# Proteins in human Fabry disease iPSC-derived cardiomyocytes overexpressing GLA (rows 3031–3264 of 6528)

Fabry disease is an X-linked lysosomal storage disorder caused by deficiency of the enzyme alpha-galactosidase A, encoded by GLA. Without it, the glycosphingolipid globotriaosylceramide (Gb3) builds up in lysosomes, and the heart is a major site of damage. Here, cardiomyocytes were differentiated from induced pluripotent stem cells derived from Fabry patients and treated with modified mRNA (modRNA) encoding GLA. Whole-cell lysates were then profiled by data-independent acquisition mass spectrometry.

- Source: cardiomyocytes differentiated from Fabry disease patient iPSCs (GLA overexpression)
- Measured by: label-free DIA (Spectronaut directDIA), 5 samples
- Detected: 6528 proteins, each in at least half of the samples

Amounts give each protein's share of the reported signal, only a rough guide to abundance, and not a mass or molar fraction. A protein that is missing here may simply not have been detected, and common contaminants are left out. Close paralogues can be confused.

Rank	Gene name	Name	Amount (ppm)
3031	TPD52L1	Tumor protein D53	26
3032	ATG3	Ubiquitin-like-conjugating enzyme ATG3	26
3033	TSNAX	Translin-associated protein X	26
3034	STK26	Serine/threonine-protein kinase 26	26
3035	EML2	Echinoderm microtubule-associated protein-like 2	26
3036	SLC1A3	Excitatory amino acid transporter 1	26
3037	CUL7	Cullin-7	26
3038	NFS1	Cysteine desulfurase	26
3039	CHMP3	Charged multivesicular body protein 3	26
3040	SARAF	Store-operated calcium entry-associated regulatory factor	26
3041	MAP3K7	Mitogen-activated protein kinase kinase kinase 7	26
3042	COX7A2L	Cytochrome c oxidase subunit 7A2-like, mitochondrial	26
3043	EMC8	ER membrane protein complex subunit 8	26
3044	TMEM41B	Transmembrane protein 41B	26
3045	CTNNBL1	Beta-catenin-like protein 1	26
3046	MRPL10	Large ribosomal subunit protein uL10m	26
3047	METTL26	Methyltransferase-like 26	26
3048	NAT14	Probable N-acetyltransferase 14	26
3049	WASH3P/WASH2P	Putative WAS protein family homolog 3	26
3050	RAB11FIP1	Rab11 family-interacting protein 1	26
3051	ZNG1B	Zinc-regulated GTPase metalloprotein activator 1B	26
3052	PRRC2A	Protein PRRC2A	26
3053	RPL22L1	Ribosomal protein eL22-like	26
3054	ATP11B	Phospholipid-transporting ATPase IF	26
3055	RFC4	Replication factor C subunit 4	26
3056	RRM1	Ribonucleoside-diphosphate reductase large subunit	26
3057	RMND1	Required for meiotic nuclear division protein 1 homolog	26
3058	EPHB2	Ephrin type-B receptor 2	26
3059	GNAQ	Guanine nucleotide-binding protein G(q) subunit alpha	26
3060	OSBPL8	Oxysterol-binding protein-related protein 8	25
3061	PELO	Protein pelota homolog	25
3062	SMAD5	Mothers against decapentaplegic homolog 5	25
3063	NUP188	Nucleoporin NUP188	25
3064	CHMP1B	Charged multivesicular body protein 1b	25
3065	RECK	Reversion-inducing cysteine-rich protein with Kazal motifs	25
3066	TARS2	Threonine--tRNA ligase, mitochondrial	25
3067	TM9SF4	Transmembrane 9 superfamily member 4	25
3068	PAK1	Serine/threonine-protein kinase PAK 1	25
3069	HS2ST1	Heparan sulfate 2-O-sulfotransferase 1	25
3070	STRN4	Striatin-4	25
3071	PTDSS2	Phosphatidylserine synthase 2	25
3072	GFM2	Ribosome-releasing factor 2, mitochondrial	25
3073	NDRG4	Protein NDRG4	25
3074	TMEM11	Transmembrane protein 11, mitochondrial	25
3075	AUP1	Lipid droplet-regulating VLDL assembly factor AUP1	25
3076	KIAA1217	Sickle tail protein homolog	25
3077	RADIL	Ras-associating and dilute domain-containing protein	25
3078	ALG2	Alpha-1,3/1,6-mannosyltransferase ALG2	25
3079	LARP4B	La-related protein 4B	25
3080	CCN4	CCN family member 4	25
3081	ATXN2	Isoform of Q99700, Ataxin-2	25
3082	RCSD1	CapZ-interacting protein	25
3083	LARP7	La-related protein 7	25
3084	PYM1	Partner of Y14 and mago	25
3085	FAT1	Protocadherin Fat 1	25
3086	SLC12A2	Solute carrier family 12 member 2	25
3087	CSTF1	Cleavage stimulation factor subunit 1	25
3088	ZC3H7B	Zinc finger CCCH domain-containing protein 7B	25
3089	COA4	Cytochrome c oxidase assembly factor 4 homolog, mitochondrial	25
3090	PPP1R10	Serine/threonine-protein phosphatase 1 regulatory subunit 10	25
3091	PUM1	Pumilio homolog 1	25
3092	SLC12A9	Solute carrier family 12 member 9	25
3093	AIFM2	Ferroptosis suppressor protein 1	25
3094	SPAG7	Sperm-associated antigen 7	25
3095	SON	Protein SON	25
3096	MTG1	Mitochondrial ribosome-associated GTPase 1	25
3097	PACSIN3	Protein kinase C and casein kinase substrate in neurons protein 3	25
3098	GMDS	GDP-mannose 4,6 dehydratase	25
3099	UNC119B	Protein unc-119 homolog B	25
3100	DUSP23	Dual specificity protein phosphatase 23	25
3101	GOPC	Golgi-associated PDZ and coiled-coil motif-containing protein	25
3102	NUP54	Nucleoporin p54	25
3103	CPSF1	Cleavage and polyadenylation specificity factor subunit 1	25
3104	TRAPPC4	Trafficking protein particle complex subunit 4	25
3105	BID	BH3-interacting domain death agonist	25
3106	CFDP1	Craniofacial development protein 1	25
3107	SIL1	Nucleotide exchange factor SIL1	25
3108	ANO10	Anoctamin-10	25
3109	CD248	Endosialin	25
3110	FAM3A	Protein FAM3A	25
3111	CAMLG	Guided entry of tail-anchored proteins factor CAMLG	25
3112	ZC3H4	Zinc finger CCCH domain-containing protein 4	25
3113	PTGR3	Prostaglandin reductase 3	25
3114	LACTB2	Endoribonuclease LACTB2	25
3115	MAPKAPK2	MAP kinase-activated protein kinase 2	25
3116	CCDC90B	Coiled-coil domain-containing protein 90B, mitochondrial	25
3117	MRPL11	Large ribosomal subunit protein uL11m	25
3118	SPART	Spartin	25
3119	LOXL4	Lysyl oxidase homolog 4	25
3120	NOC2L	Nucleolar complex protein 2 homolog	25
3121	ATPAF1	ATP synthase mitochondrial F1 complex assembly factor 1	25
3122	UGGT2	UDP-glucose:glycoprotein glucosyltransferase 2	25
3123	CDK11B	Cyclin-dependent kinase 11B	25
3124	MFAP1	Microfibrillar-associated protein 1	25
3125	YIF1B	Protein YIF1B	25
3126	ITM2B	Integral membrane protein 2B	25
3127	SLC12A7	Solute carrier family 12 member 7	25
3128	PPP1R13B	Apoptosis-stimulating of p53 protein 1	25
3129	HSPBP1	Hsp70-binding protein 1	24
3130	CDC16	Cell division cycle protein 16 homolog	24
3131	MFN1	Mitofusin-1	24
3132	NIFK	MKI67 FHA domain-interacting nucleolar phosphoprotein	24
3133	PRKCI	Protein kinase C iota type	24
3134	HSPA14	Heat shock 70 kDa protein 14	24
3135	GUCY1A1	Guanylate cyclase soluble subunit alpha-1	24
3136	MLLT11	Protein AF1q	24
3137	DHRS7B	Dehydrogenase/reductase SDR family member 7B	24
3138	ABCC1	Multidrug resistance-associated protein 1	24
3139	SCYL2	SCY1-like protein 2	24
3140	SYAP1	Synapse-associated protein 1	24
3141	THEM6	Protein THEM6	24
3142	NEMF	Ribosome quality control complex subunit NEMF	24
3143	HLA-A	HLA class I histocompatibility antigen, A alpha chain	24
3144	MAN1B1	Endoplasmic reticulum mannosyl-oligosaccharide 1,2-alpha-mannosidase	24
3145	COG6	Conserved oligomeric Golgi complex subunit 6	24
3146	CNPY4	Protein canopy homolog 4	24
3147	LYRM7	Complex III assembly factor LYRM7	24
3148	LUZP1	Leucine zipper protein 1	24
3149	ALG9	Alpha-1,2-mannosyltransferase ALG9	24
3150	RAD50	DNA repair protein RAD50	24
3151	PTBP3	Polypyrimidine tract-binding protein 3	24
3152	ABHD12	Lysophosphatidylserine lipase ABHD12	24
3153	MARK3	Isoform of P27448, MAP/microtubule affinity-regulating kinase 3	24
3154	CCNY	Cyclin-Y	24
3155	SPRYD4	SPRY domain-containing protein 4	24
3156	CAND2	Cullin-associated NEDD8-dissociated protein 2	24
3157	TBC1D15	TBC1 domain family member 15	24
3158	ARHGAP10	Rho GTPase-activating protein 10	24
3159	TM7SF2	Delta(14)-sterol reductase TM7SF2	24
3160	MED11	Mediator of RNA polymerase II transcription subunit 11	24
3161	CLASP1	CLIP-associating protein 1	24
3162	GIGYF2	GRB10-interacting GYF protein 2	24
3163	CXADR	Coxsackievirus and adenovirus receptor	24
3164	GMPPB	Mannose-1-phosphate guanylyltransferase catalytic subunit beta	24
3165	CHID1	Chitinase domain-containing protein 1	24
3166	ERLEC1	Endoplasmic reticulum lectin 1	24
3167	BIRC6	Dual E2 ubiquitin-conjugating enzyme/E3 ubiquitin-protein ligase BIRC6	24
3168	SIRT3	NAD-dependent protein deacetylase sirtuin-3, mitochondrial	24
3169	FXN	Frataxin, mitochondrial	24
3170	RAB32	Ras-related protein Rab-32	24
3171	VPS53	Vacuolar protein sorting-associated protein 53 homolog	24
3172	DHCR24	Delta(24)-sterol reductase	24
3173	EXOSC6	Exosome complex component MTR3	24
3174	ATP6V1H	V-type proton ATPase subunit H	24
3175	AQR	RNA helicase aquarius	24
3176	MRPL16	Large ribosomal subunit protein uL16m	24
3177	TANC1	Protein TANC1	24
3178	EBNA1BP2	Probable rRNA-processing protein EBP2	24
3179	JMJD7	Bifunctional peptidase and (3S)-lysyl hydroxylase JMJD7	24
3180	ARF5	ADP-ribosylation factor 5	24
3181	NUDT9	ADP-ribose pyrophosphatase, mitochondrial	24
3182	POGZ	Pogo transposable element with ZNF domain	24
3183	EIF2B2	Translation initiation factor eIF2B subunit beta	24
3184	STX5	Syntaxin-5	24
3185	NUBPL	Iron-sulfur cluster transfer protein NUBPL	24
3186	SCAF8	SR-related and CTD-associated factor 8	24
3187	RPL7L1	Ribosomal protein uL30-like	24
3188	NUDCD1	NudC domain-containing protein 1	24
3189	HYPK	Huntingtin-interacting protein K	24
3190	TOMM7	Mitochondrial import receptor subunit TOM7 homolog	24
3191	PAXX	Protein PAXX	24
3192	EPN1	Epsin-1	24
3193	MCAM	Cell surface glycoprotein MUC18	24
3194	NUP160	Nuclear pore complex protein Nup160	23
3195	SULT1A1	Sulfotransferase 1A1	23
3196	UBAP1	Ubiquitin-associated protein 1	23
3197	NCOR2	Nuclear receptor corepressor 2	23
3198	MYH4	Myosin-4	23
3199	PIP4P1	Type 1 phosphatidylinositol 4,5-bisphosphate 4-phosphatase	23
3200	DAPK3	Death-associated protein kinase 3	23
3201	TGFB2	Transforming growth factor beta-2 proprotein	23
3202	VWA1	von Willebrand factor A domain-containing protein 1	23
3203	PPOX	Protoporphyrinogen oxidase	23
3204	NOL11	Nucleolar protein 11	23
3205	CPZ	Carboxypeptidase Z	23
3206	KCTD5	BTB/POZ domain-containing protein KCTD5	23
3207	INPP4B	Inositol polyphosphate 4-phosphatase type II	23
3208	CRELD1	Protein disulfide isomerase CRELD1	23
3209	XIAP	E3 ubiquitin-protein ligase XIAP	23
3210	INTS9	Integrator complex subunit 9	23
3211	SPON1	Spondin-1	23
3212	FBXO7	F-box only protein 7	23
3213	FCSK	L-fucose kinase	23
3214	DHX29	ATP-dependent RNA helicase DHX29	23
3215	TTC39A	Tetratricopeptide repeat protein 39A	23
3216	DNPEP	Aspartyl aminopeptidase	23
3217	EIF4E2	Eukaryotic translation initiation factor 4E type 2	23
3218	TCP11L1	T-complex protein 11-like protein 1	23
3219	EXOSC2	Exosome complex component RRP4	23
3220	FAM3C	Protein FAM3C	23
3221	HAX1	HCLS1-associated protein X-1	23
3222	ATG7	Ubiquitin-like modifier-activating enzyme ATG7	23
3223	PROB1	Proline-rich basic protein 1	23
3224	YTHDF2	YTH domain-containing family protein 2	23
3225	ITCH	E3 ubiquitin-protein ligase Itchy homolog	23
3226	TOR1AIP2	Torsin-1A-interacting protein 2	23
3227	CD44	CD44 antigen	23
3228	CD47	Leukocyte surface antigen CD47	23
3229	AKAP8	A-kinase anchor protein 8	23
3230	AKT1	RAC-alpha serine/threonine-protein kinase	23
3231	STAT4	Signal transducer and activator of transcription 4	23
3232	BCAS2	Pre-mRNA-splicing factor SPF27	23
3233	GOLGA3	Golgin subfamily A member 3	23
3234	ABCB10	ATP-binding cassette sub-family B member 10, mitochondrial	23
3235	ZCCHC8	Zinc finger CCHC domain-containing protein 8	23
3236	PALM	Paralemmin-1	23
3237	MMAA	Methylmalonic aciduria type A protein, mitochondrial	23
3238	PPAT	Amidophosphoribosyltransferase	23
3239	PTTG1IP	Pituitary tumor-transforming gene 1 protein-interacting protein	23
3240	OS9	Protein OS-9	23
3241	DIS3	Exosome complex exonuclease RRP44	23
3242	STAG1	Cohesin subunit SA-1	23
3243	Mgu	Uroporphyrinogen-III synthase	23
3244	SNX24	Sorting nexin-24	23
3245	LSM4	U6 snRNA-associated Sm-like protein LSm4	23
3246	TXN2	Thioredoxin, mitochondrial	23
3247	RILPL1	RILP-like protein 1	23
3248	FLRT3	Leucine-rich repeat transmembrane protein FLRT3	23
3249	GBP4	Guanylate-binding protein 4	23
3250	ZNF579	Zinc finger protein 579	23
3251	ADAM11	Disintegrin and metalloproteinase domain-containing protein 11	23
3252	NDUFAF7	Protein arginine methyltransferase NDUFAF7, mitochondrial	23
3253	TMEM192	Transmembrane protein 192	23
3254	THYN1	Thymocyte nuclear protein 1	23
3255	PLSCR3	Phospholipid scramblase 3	23
3256	DDX49	Probable ATP-dependent RNA helicase DDX49	23
3257	NUP88	Nuclear pore complex protein Nup88	23
3258	LOX	Protein-lysine 6-oxidase	23
3259	SENP3	Sentrin-specific protease 3	23
3260	DNAJB9	DnaJ homolog subfamily B member 9	23
3261	GGCT	Gamma-glutamylcyclotransferase	23
3262	SHC1	SHC-transforming protein 1	23
3263	MPPED2	Metallophosphoesterase MPPED2	23
3264	CTSF	Cathepsin F	23